PF3D7_1136600 Uncharacterized protein, Plasmodium falciparum [Q8IHZ8]

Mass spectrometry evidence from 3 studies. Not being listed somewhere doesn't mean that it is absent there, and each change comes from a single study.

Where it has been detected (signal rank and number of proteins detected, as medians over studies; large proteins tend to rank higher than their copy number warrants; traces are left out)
- asexual blood stage (Plasmodium falciparum with Homo sapiens): no. 1200 of 5900 (1 study)
- cultured cells: no. 2000 of 3800 (2 studies, 1200 to 2700)
- gametocytes: no. 2200 of 4300 (1 study)